## MDH2 – Malate dehydrogenase, Oryctolagus cuniculus

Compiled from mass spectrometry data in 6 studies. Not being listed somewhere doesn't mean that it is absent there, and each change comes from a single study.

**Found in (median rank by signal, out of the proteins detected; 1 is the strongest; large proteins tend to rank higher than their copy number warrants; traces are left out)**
- heart left ventricle; no. 17 of 4300 (1 study)
- liver (Oryctolagus cuniculus with Rabbit haemorrhagic disease virus); no. 25 of 1200 (1 study)
- liver; no. 110 of 800 (3 studies, 21 to 110)

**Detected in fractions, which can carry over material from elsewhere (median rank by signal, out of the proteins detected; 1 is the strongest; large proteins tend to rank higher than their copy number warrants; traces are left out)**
- sperm, membranes; no. 36 of 680 (1 study)
- brain, extracellular vesicles; no. 170 of 1600 (1 study)